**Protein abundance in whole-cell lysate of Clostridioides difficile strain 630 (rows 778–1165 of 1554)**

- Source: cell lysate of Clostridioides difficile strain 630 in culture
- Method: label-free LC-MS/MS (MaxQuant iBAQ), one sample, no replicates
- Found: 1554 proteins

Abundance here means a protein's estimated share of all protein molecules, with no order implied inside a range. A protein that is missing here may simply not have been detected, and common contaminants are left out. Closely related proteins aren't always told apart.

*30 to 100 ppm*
- argH (Argininosuccinate lyase)
- aroA (3-phosphoshikimate 1-carboxyvinyltransferase)
- aroB (3-dehydroquinate synthase)
- aroC (Chorismate synthase)
- bglA2 (6-phospho-beta-glucosidase, bglA2)
- bioB1 (Biotin synthase)
- CD630_00080 (DUF948 domain-containing protein)
- CD630_00200 (Uncharacterized protein)
- CD630_01450 (Putative S1 RNA-binding domain-containing protein)
- CD630_01490 (Putative atp/gtp hydrolase)
- CD630_01700 (ABC-type transport system, ATP-binding protein)
- CD630_01760 (Putative oxidoreductase, NAD/FAD binding subunit)
- CD630_01880 (2-dehydropantoate 2-reductase)
- CD630_01910 (Putative DNA glycosylase)
- CD630_02270 (DUF327 family protein)
- CD630_02740 (Putative iron-containing alcohol dehydrogenase)
- CD630_02791 (Uncharacterized protein)
- CD630_02950 (Putative iron-sulfur-binding protein)
- CD630_03410 (Uncharacterized protein)
- CD630_03440 (Putative beta-lactamase-like protein)
- CD630_03510 (Uncharacterized protein)
- CD630_04060 (Putative tRNA (Uracil-5-)-methyltransferase)
- CD630_04520 (Putative hydrolase, NUDIX family)
- CD630_04890 (Putative phosphoribosylaminoimidazole-succinocarboxamide synthetase)
- CD630_05150 (D-alanyl-D-alanine carboxypeptidase, S11 peptidase family)
- CD630_05190 (Transporter gate domain protein)
- CD630_05470 (Transcriptional regulator, beta-lactams repressor)
- CD630_05660 (Putative tRNA (cytidine(34)-2-O)-methyltransferase)
- CD630_06080 (DUF1989 domain-containing protein)
- CD630_06730 (Putative methyltransferase)
- CD630_07170 (Bifunctional carbon monoxide dehydrogenase/acetyl-CoA synthase, accessory protein)
- CD630_07280 (Bifunctional carbon monoxide dehydrogenase/acetyl-CoA synthase, subunit alpha/beta)
- CD630_07430 (Transcriptional regulator, DeoR family)
- CD630_07500 (ABC-type transport system, aminoacid-family extracellular solute-binding protein)
- CD630_07910 (YigZ family protein)
- CD630_08400 (Putative isomerase/hydrolase)
- CD630_08650 (Putative ADP-ribose binding protein)
- CD630_08750 (ABC-type transport system, sugar-family permease)
- CD630_09070 (Transcriptional regulator, Phage-type)
- CD630_09390 (Putative phage protein)
- CD630_09770 (Putative phage protein)
- CD630_09870 (Putative phosphatase/hydrolase)
- CD630_10070 (Putative zinc ribbon domain-containing protein)
- CD630_10610 (37-kD nucleoid-associated bacterial protein)
- CD630_11320 (Putative heavy-metal transport/detoxification protein)
- CD630_11350 (Putative SH3-domain protein)
- CD630_11760 (DUF177 domain-containing protein)
- CD630_12110 (Acetyltransferase CD1211)
- CD630_12580 (Ribosome biogenesis GTPase A)
- CD630_13020 (Putative MazG-like pyrophosphohydrolase)
- CD630_13110 (Putative rna-binding protein)
- CD630_13170 (DegV family protein)
- CD630_13330 (Putative phage tyrosine recombinase)
- CD630_13530 (Pyridoxal kinase)
- CD630_13940 (Putative NAD(P)-binding oxidoreductase,GFO/IDH/MOCA family)
- CD630_13960 (Putative amino acid amidase)
- CD630_14680 (Putative iron-sulfur protein)
- CD630_15220 (Putative polysaccharide deacetylase)
- CD630_15290 (ABC-type transport system, permease)
- CD630_15461 (Uncharacterized protein)
- CD630_16020 (PTS system, lactose/cellobiose-family IIB component)
- CD630_16460 (Putative peptidase, M19 family)
- CD630_16880 (Two-component response regulator)
- CD630_17310 (Putative acetyltransferase)
- CD630_17710 (Putative monooxygenase)
- CD630_17800 (Putative RNA methylase)
- CD630_18130 (DUF1653 domain-containing protein)
- CD630_18170 (1-acyl-sn-glycerol-3-phosphate acyltransferase)
- CD630_18650 (Putative DNA recombination protein Tn1549-like,CTn5-Orf24)
- CD630_18680 (Putative conjugative transposon protein Tn1549-like, CTn5-Orf27)
- CD630_18920 (Putative methyltransferase, type 11 family)
- CD630_18930 (Putative oligonucleotide binding regulator)
- CD630_19430 (Uncharacterized protein)
- CD630_20170 (Transcriptional regulator, HTH-type)
- CD630_20270 (N-carbamoyl-L-amino acid hydrolase)
- CD630_20640 (Uncharacterized protein)
- CD630_20950 (Putative cell division GTPase)
- CD630_21060 (Putative ATP-dependent RNA helicase)
- CD630_21070 (Xanthine/uracil/thiamine/ascorbate permease family protein)
- CD630_21151 (DUF1450 domain-containing protein)
- CD630_21250 (Putative acetyltransferase)
- CD630_21251 (Uncharacterized protein)
- CD630_21530 (Iron-only hydrogenase system regulator)
- CD630_21630 (Putative alanyl-tRNA synthetase)
- CD630_22360 (Putative glucokinase, ROK family)
- CD630_23860 (DUF3785 domain-containing protein)
- CD630_23900 (Transcriptional regulator, beta-lactams repressor)
- CD630_24050 (Transcriptional regulator, MarR family)
- CD630_24300 (Transcriptional regulator, IclR family)
- CD630_24411 (PhoH-like protein)
- CD630_24480 (Putative MiaB-like tRNA modifying enzyme)
- CD630_24560 (ABC-type transport system, sugar-family ATP-binding protein)
- CD630_24760 (Gnat family acetyltransferase)
- CD630_25110 (Transcription antiterminator, PTS operon regulator)
- CD630_25400 (Coenzyme A disulfide reductase)
- CD630_26330 (Putative fes-containing cyanobacterial-specific oxidoreductase)
- CD630_26600 (Putative peptidase, M16 family)
- CD630_26610 (Putative peptidase, M16 family)
- CD630_26850 (Putative sporulation stage II, protein E)
- CD630_26930 (Sodium:dicarboxylate symporter family protein)
- CD630_27010 (Putative lipoprotein)
- CD630_27220 (Two-component response regulator)
- CD630_27300 (Copper-sensing transcriptional repressor CsoR)
- CD630_27660 (Transcriptional regulator, LytR family)
- CD630_27700 (Putative glycosyl transferase, group 1)
- CD630_27750 (Putative glycerophosphotransferase)
- CD630_27760 (Putative glycosyl transferase, family 2)
- CD630_27780 (Putative glycosyl transferase)
- CD630_27991 (Six-cysteine peptide SCIFF)
- CD630_28190 (Putative amino acid racemase)
- CD630_28260 (Putative oxidoreductase (Fad-binding domain))
- CD630_28460 (DUF4004 family protein)
- CD630_28500 (Transcriptional regulator, DeoR family)
- CD630_28550 (Putative NAD(P)-binding oxidoreductase)
- CD630_28570 (Putative hydrolase, HAD superfamily, IA subfamily)
- CD630_29500 (Transcriptional regulator, HTH-type)
- CD630_29640 (Putative tRNA-binding protein)
- CD630_29800 (Putative CRISPR-associated autoregulator DevR family protein protein)
- CD630_29990 (ABC-type transport system, iron-family extracellular solute-binding protein)
- CD630_30150 (PTS system, mannose-specfic IIA component)
- CD630_30350 (Phenazine biosynthesis protein, phzf family)
- CD630_31580 (Transcriptional regulator, TRAP family)
- CD630_32360 (Probable membrane transporter protein)
- CD630_32840 (Serine protease, HrtA family)
- CD630_32900 (Uncharacterized protein)
- CD630_33070 (Phosphoesterase)
- CD630_34070 (Putative iron-only hydrogenase, catalytic subunit HymC-like)
- CD630_34500 (Putative oxidoreductase with NAD(P)-binding Rossmann-fold domain)
- CD630_34560 (5-formyltetrahydrofolate cyclo-ligase)
- CD630_34970 (Bifunctional protein)
- CD630_35050 (Putative twitching motility protein PilT)
- CD630_35390 (Putative deoxyribonuclease)
- CD630_35470 (Putative methyltransferase)
- CD630_35610 (Calycin-like domain-containing protein)
- CD630_35940 (Putative nitroreductase TM1586 domain-containing protein)
- CD630_35960 (Putative homocysteine S-methyltransferase)
- CD630_36000 (Two-component response regulator, CheY family)
- CD630_36050 (Putative phosphatase)
- cdd (Cytidine deaminase)
- cls (Cardiolipin synthase)
- cobU (Bifunctional adenosylcobalamin biosynthesis protein CobU)
- cwp16 (Putative N-acetylmuramoyl-L-alanine amidase,autolysin cwp16)
- cwp25 (Putative cell wall-binding protein cwp25)
- cwp27 (Putative cell wall binding protein cwp27)
- cwp84 (Cell surface protein cwp84)
- ddl (D-alanine--D-alanine ligase)
- dnaE (DNA-directed DNA polymerase)
- dnaI (Helicase loader ATPase, dnaI)
- dnaQ (DNA polymerase III, epsilon subunit)
- dpaL1 (Diaminopropionate ammonia-lyase)
- dusB (tRNA-dihydrouridine synthase)
- dxr (1-deoxy-D-xylulose 5-phosphate reductoisomerase)
- ecfA2 (Energy-coupling factor transporter ATP-binding protein EcfA2)
- effR (Transcriptional regulator, MarR family)
- eutB (Ethanolamine ammonia lyase large subunit)
- fbpA (Fibronectin-binding protein A)
- flgL (Flagellar hook-associated protein FlgL (Or HAP3))
- flhF (Flagellar biosynthesis regulator FlhF (Flagella-associated GTP-binding protein))
- fliA (RNA polymerase sigma-28factor for flagellar operon)
- fliF (Flagellar M-ring protein)
- fliL (Flagellar basal body-associated protein FliL)
- folD (Bifunctional protein FolD)
- fusA1 (Elongation factor G (EF-G))
- gabT (4-aminobutyrate aminotransferase)
- glgB (1,4-alpha-glucan branching enzyme)
- grdA (Glycine reductase complex selenoprotein A (Selenocysteine))
- hisH (Imidazole glycerol phosphate synthase subunit HisH)
- hisI (Histidine biosynthesis bifunctional protein HisIE)
- icd (Isocitrate dehydrogenase NAD-dependent)
- licC (CTP:phosphocholine cytidylyltransferase)
- ligA (DNA ligase)
- metF (Methylenetetrahydrofolate reductase)
- metY (O-acetylhomoserine sulfhydrylase)
- miaB (tRNA-2-methylthio-N(6)-dimethylallyladenosine synthase)
- mnmE (tRNA modification GTPase MnmE)
- mreC (Cell shape-determining protein MreC)
- msrAB (Multifunctional fusion protein)
- mtlD (Mannitol-1-phosphate 5-dehydrogenase)
- mutS (DNA mismatch repair protein MutS)
- nadD (Probable nicotinate-nucleotide adenylyltransferase)
- nfo (Probable endonuclease 4)
- nth (Endonuclease III)
- opuCA (ABC-type transport system, glycine betaine/carnitine/choline ATP-binding protein)
- pabA (Para-aminobenzoate/anthranilate synthase glutamine amidotransferase component II)
- pabB (Para-aminobenzoate synthase component I)
- pcrA (DNA helicase)
- pflE (Pyruvate formate-lyase (Activating enzyme))
- pgm (Alpha-phosphoglucomutase)
- ppnK (NAD kinase)
- proC1 (Pyrroline-5-carboxylate reductase)
- proP (Putative Xaa-Pro dipeptidase)
- prsA1 (Peptidylprolyl isomerase)
- purD (Phosphoribosylamine--glycine ligase)
- purH (Bifunctional purine biosynthesis protein PurH)
- purL (Phosphoribosylformylglycinamidine synthase)
- pxpA (5-oxoprolinase subunit A)
- pycA (Pyruvate carboxylase)
- pyrB (Aspartate carbamoyltransferase catalytic subunit)
- pyrR (Bifunctional protein PyrR)
- queA (S-adenosylmethionine:tRNA ribosyltransferase-isomerase)
- recX (Regulatory protein RecX)
- relA (GTP pyrophosphokinase (RelA/SpoT))
- ribC (Riboflavin biosynthesis protein)
- rimO (Ribosomal protein uS12 methylthiotransferase RimO)
- rluB (Pseudouridine synthase)
- rnc (Ribonuclease 3)
- rnfG (Electron transport complex subunit G)
- rnhB (Ribonuclease HII)
- rnmV (Ribonuclease M5)
- rnr (Ribonuclease R)
- rph (Multifunctional fusion protein)
- rpoN (RNA polymerase sigma-54 factor)
- rsmH (Ribosomal RNA small subunit methyltransferase H)
- sigB (RNA polymerase sigma-B factor (Sigma-37))
- smpB (SsrA-binding protein)
- speE (Polyamine aminopropyltransferase)
- spo0J (Stage 0 sporulation protein J, site-specific DNA-binding protein)
- spoIIAB (Anti-sigma F factor)
- tcdA (Toxin A)
- thiN (Thiamine pyrophosphokinase (TPK) (Thiamine diphospho kinase))
- tilS (tRNA(Ile)-lysidine synthase)
- topA (DNA topoisomerase 1)
- trmB (tRNA (guanine-N(7)-)-methyltransferase)
- truA1 (tRNA pseudouridine synthase A)
- trxA1 (Thioredoxin)
- tyrC (Prephenate dehydrogenase)
- uvrB (UvrABC system protein B)
- xseB (Exodeoxyribonuclease 7 small subunit)
- xynA (PTS system, xyloside-specific IIA component)
- ybeY (Endoribonuclease YbeY)

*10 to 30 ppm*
- acnB (Aconitate hydratase (Citrate hydro-lyase))
- add (Adenosine deaminase)
- aksA (Trans-homoaconitate synthase)
- atpE (ATP synthase subunit c)
- carB2 (Carbamoyl-phosphate synthase large chain)
- cbiJ (Cobalt-precorrin-6A reductase)
- cbiO (ABC transporter ATP-binding protein)
- cbiQ (Energy-coupling factor transporter transmembrane protein EcfT)
- CD630_00181 (Uncharacterized protein)
- CD630_00560 (Putative ribonuclease)
- CD630_01890 (Transcriptional regulator, LysR family)
- CD630_02150 (Transposase IS200/IS605-like OrfA)
- CD630_02670 (Putative flagellar protein)
- CD630_02790 (Pyridoxamine 5-phosphate oxidase family protein)
- CD630_03130 (Putative K/Mg/Cd/Cu/Zn/Na/Ca/Na/H-transporting P-type ATPase)
- CD630_03400 (DUF4132 domain-containing protein)
- CD630_04020 (Transcriptional regulator, sigma-54-dependent)
- CD630_04870 (Putative carbon-nitrogen hydrolase)
- CD630_05570 (Putative uridine kinase)
- CD630_05880 (Uncharacterized protein)
- CD630_05950 (Putative nuclease, ParB-like)
- CD630_06310 (Putative transcriptional regulator)
- CD630_06710 (Putative enzyme, glyoxalase family)
- CD630_06920 (Putative metallo-hydrolase/oxidoreductase)
- CD630_06940 (Transcriptional regulator, TetR family)
- CD630_07230 (Dihydrolipoyl dehydrogenase)
- CD630_07760 (Transcriptional regulator, LacI family)
- CD630_07960 (Transcriptional regulator, LacI family)
- CD630_08290 (Putative metallo-beta-lactamase superfamily protein)
- CD630_08490 (Putative glutamate carboxypeptidase)
- CD630_10020 (Cys-tRNA(Pro)/Cys-tRNA(Cys) deacylase)
- CD630_10750 (Membrane complex biogenesis protein, btpa family)
- CD630_10800 (Putative lipoprotein)
- CD630_11261 (Transcriptional regulator, HTH-type)
- CD630_11430 (dTTP/UTP pyrophosphatase)
- CD630_11480 (Putative penicillin-binding protein with a N-terminal TonB-box)
- CD630_12080 (Putative RNA-binding S4-domain protein)
- CD630_12270 (Putative O-methyltransferase)
- CD630_12850 (Putative pre-16S rRNA nuclease)
- CD630_13200 (Putative peptidase, M16 family)
- CD630_13300 (DNA helicase)
- CD630_13380 (Putative 6-phospho-beta-glucosidase)
- CD630_14050 (ABC-type transport system, ATP-binding protein)
- CD630_14360 (Putative hydrolase)
- CD630_14420 (Putative MORN repeat-containing protein)
- CD630_15280 (ABC-type transport system, ATP-binding protein)
- CD630_15610 (Putative xanthine dehydrogenase accessory factor)
- CD630_15830 (AB hydrolase-1 domain-containing protein)
- CD630_16170 (Transcriptional regulator, GntR family)
- CD630_16180 (ABC-type transport system, multidrug-family ATP-binding protein)
- CD630_16380 (Putative component of 'biosynthetic module' domain-containing protein)
- CD630_16530 (Lipoprotein)
- CD630_17080 (Rela/spot domain protein)
- CD630_17230 (Putative acyltransferase)
- CD630_17690 (Putative CoA enzyme activase)
- CD630_17790 (tRNA(Ile)-lysidine/2-thiocytidine synthase N-terminal domain-containing protein)
- CD630_17910 (Uncharacterized protein)
- CD630_18150 (Uncharacterized protein)
- CD630_18600 (Putative conjugative transposon protein DUF1016 family, Tn1549-like, CTn5-Orf18)
- CD630_19450 (Putative glyoxalase)
- CD630_19790 (ABC-type transport system, extracellular solute-binding protein)
- CD630_20240 (ABC-type transport system, multidrug-family ATP-binding protein)
- CD630_20560 (Putative membrane protein)
- CD630_20580 (DUF2140 family protein)
- CD630_20920 (Transcriptional regulator, sigma-54-dependent)
- CD630_21330 (Uncharacterized protein)
- CD630_21361 (PASTA domain-containing protein)
- CD630_21490 (Putative vancomycin resistance protein, vanW family)
- CD630_21650 (Transcriptional regulator, HTH-type)
- CD630_21790 (Putative anaerobic dehydrogenase)
- CD630_22120 (Transcriptional regulator, MarR family)
- CD630_23370 (Putative membrane protein)
- CD630_24790 (Putative molybdenum cofactor biosynthesis)
- CD630_25270 (Transcriptional regulator, TetR family)
- CD630_25590 (Rna methyltransferase, rsmd family)
- CD630_25820 (Putative metal-dependent peptidase)
- CD630_26120 (Putative amino acid permease)
- CD630_26380 (Two-component response regulator)
- CD630_26700 (ABC-type transport system, ATP-binding protein putative oligopeptide transport system)
- CD630_26710 (ABC-type transport system, ATP-binding protein putative oligopeptide transport system)
- CD630_26750 (Transcriptional regulator, LysR family)
- CD630_26960 (Putative pyridoxal phosphate-dependent transferase)
- CD630_27110 (Transcriptional regulator, LysR family)
- CD630_27190 (Putative polysaccharide deacetylase)
- CD630_27290 (Putative regulator of the sigma(E) factor)
- CD630_27640 (Putative hydrolase, HAD superfamily, IIB subfamily)
- CD630_27730 (Putative glycosyl transferase, family 2)
- CD630_27740 (Putative glycosyl transferase, family 2)
- CD630_27770 (Putative membrane protein)
- CD630_27830 (Putative glycosyl transferase)
- CD630_27900 (Putative LmbE-like deacetylase)
- CD630_28140 (Transcriptional regulator, GntR family)
- CD630_28150 (L-2-amino-thiazoline-4-carboxylic acid hydrolase)
- CD630_28410 (Putative amidohydrolase)
- CD630_28470 (Polymer-forming cytoskeletal)
- CD630_29730 (Putative acetyltransferase)
- CD630_30720 (DUF523 domain-containing protein)
- CD630_31000 (Putative C4-dicarboxylate anaerobic carrier,DcuC family)
- CD630_31220 (Transcriptional regulator, ArsR family)
- CD630_31490 (DNA helicase)
- CD630_31562 (Uncharacterized protein)
- CD630_31563 (DUF3791 domain-containing protein)
- CD630_31830 (Putative peptidase, M20 family)
- CD630_31880 (Uncharacterized protein)
- CD630_31890 (Putative NADPH-dependent FMN reductase)
- CD630_31910 (Putative oxidoreductase)
- CD630_33250 (Iron-sulfur cluster-binding protein)
- CD630_33540 (Putative tRNA-binding protein)
- CD630_33650 (Putative diguanylate kinase signaling protein)
- CD630_34490 (Putative phosphosugar isomerase putative tagatose-6-phosphate ketose/aldose isomerase AgaS)
- CD630_35930 (Metal-binding protein)
- CD630_36100 (Putative glyoxalase)
- CD630_36320 (Putative isochorismatase (2,3 dihydro-2,3 dihydroxybenzoate synthase))
- CD630_36410 (Oxo-acid lyase)
- CD630_36460 (Transcriptional regulator, GntR family)
- cwp12 (Cell wall binding protein cwp12)
- cwp20 (Putative cell surface protein putative penicillin-binding protein cwp20)
- cwpV (Putative hemagglutinin/adhesin cwpV)
- dacF1 (D-alanyl-D-alanine carboxypeptidase (Putative sporulation-specific penicillin-binding protein))
- deoB (Phosphopentomutase)
- deoC (Deoxyribose-phosphate aldolase)
- dnaD (DNA replication protein DnaD/DnaB)
- eutL (Ethanolamine carboxysome structural protein)
- exoA (Exodeoxyribonuclease)
- flgK (Flagellar hook-associated protein 1)
- folE (GTP cyclohydrolase 1)
- fumA (Fumarate hydratase class I, subunit A)
- gcvPB (Probable glycine dehydrogenase (decarboxylating) subunit 2)
- ggt (Gamma-glutamyltranspeptidase)
- glgA (Glycogen synthase)
- glsA (Glutaminase)
- grdX (Putative glycine reductase complex component)
- hisC (Histidinol-phosphate aminotransferase)
- hrcA (Heat-inducible transcription repressor HrcA)
- hydA (Iron hydrogenase)
- hydD (Putative hydrolase)
- minC (Probable septum site-determining protein MinC)
- mltG (Endolytic murein transglycosylase)
- moeA (Molybdenum cofactor biosynthesis protein)
- mraY (Phospho-N-acetylmuramoyl-pentapeptide-transferase)
- mrdB (Rod shape-determining protein MrdB)
- mutS2 (Endonuclease MutS2)
- plsY (Glycerol-3-phosphate acyltransferase)
- ppnP (Pyrimidine/purine nucleoside phosphorylase)
- prdD (Proline reductase PrdD)
- purG (Phosphoribosylformylglycinamidine cyclo-ligase)
- recJ (Single-stranded-DNA-specific exonuclease)
- rkpK (UDP-glucose 6-dehydrogenase)
- rlmN (Probable dual-specificity RNA methyltransferase RlmN)
- rpe (Putative ribulose-phosphate 3-epimerase)
- rsgA (Small ribosomal subunit biogenesis GTPase RsgA)
- ruvA (Holliday junction ATP-dependent DNA helicase RuvA)
- topB2 (DNA topoisomerase 3)
- truA2 (tRNA pseudouridine synthase A)
- truB (tRNA pseudouridine synthase B)
- tuaG (Putative glycosyl transferase, family 2)
- whiA (Probable cell division protein WhiA)
- XdhC3 (Xanthine dehydrogenase iron-sulfur binding subunit XdhC3)